== ABC1K3 (Protein ACTIVITY OF BC1 COMPLEX KINASE 3, chloroplastic) in Arabidopsis thaliana ==

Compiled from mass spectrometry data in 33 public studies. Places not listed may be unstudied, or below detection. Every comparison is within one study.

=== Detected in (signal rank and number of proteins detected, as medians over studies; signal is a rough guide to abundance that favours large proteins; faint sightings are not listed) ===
seedling — #1800 of 4500 (10 studies, middle half 1200 to 2300)
leaf — #1600 of 3200 (3 studies, 1400 to 1800)
seedling (Arabidopsis thaliana with Actinacidiphila bryophytorum) — #1400 of 2400 (1 study)
rosette — #2000 of 4600 (2 studies, 1400 to 2500)
shoot — #1900 of 4400 (5 studies, 1100 to 2400)
seedling (Arabidopsis thaliana with Actinacidiphila cocklensis) — #1400 of 2400 (1 study)
leaf epidermis (Arabidopsis thaliana with Fusarium graminearum) — #1800 of 3600 (1 study)
whole plant — #2500 of 4600 (3 studies, 1200 to 3400)
seed — #3900 of 7800 (1 study)

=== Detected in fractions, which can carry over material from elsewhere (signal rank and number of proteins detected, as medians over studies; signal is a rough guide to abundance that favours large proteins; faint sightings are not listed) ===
leaf, thylakoid BN-PAGE band 2 — #81 of 440 (1 study)
leaf, thylakoid BN-PAGE band 1 — #110 of 460 (1 study)
shoot, thylakoids — #260 of 2600 (1 study)
leaf, chloroplasts — #210 of 1400 (1 study)
leaf, thylakoid BN-PAGE band 3 — #110 of 380 (1 study)
leaf, thylakoid membranes — #200 of 1100 (1 study)
chloroplasts — #840 of 3700 (1 study)

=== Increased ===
leaves of 5-week-old Arabidopsis thaliana Col-0 plants | 8 h high light vs normal light | 3.1x (n=4)
leaves of 5-week-old Arabidopsis thaliana Col-0 plants | 8 h high light vs normal light, in deg1 mutant | 2.2x (n=4)
seedlings of Arabidopsis thaliana Col-0 | clpc1 mutant vs wild type | 1.5x (n=3)
whole seedlings of Arabidopsis thaliana Col-0 grown 3 days in the dark | 24 h white light vs 0 h (etiolated) | 5.3x (n=3)
whole seedlings of Arabidopsis thaliana Col-0 grown 3 days in the dark | 48 h white light vs 0 h (etiolated) | 6.5x (n=3)
whole seedlings of Arabidopsis thaliana Col-0 grown 3 days in the dark | 72 h white light vs 0 h (etiolated) | 6.3x (n=3)
whole seedlings of Arabidopsis thaliana Col-0 grown 3 days in the dark | 96 h white light vs 0 h (etiolated) | 7.7x (n=3)
Arabidopsis thaliana cell suspension cultures | light-grown vs dark-grown | quantified only in light (n=4)
Arabidopsis thaliana Col-0 plants | carbon starvation vs control with carbon | 1.5x (n=4)
Arabidopsis thaliana plants | carbon starvation vs control with carbon, in atg7 knockout | 2.3x (n=4)

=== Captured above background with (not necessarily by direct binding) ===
GFP-trap pull-downs from rosette leaves of Arabidopsis thaliana 6 h after Pf0-1 avrRps4 infiltration | SAG101-YFP pull-down vs YFP alone | quantified only in SAG101 WT (n=4)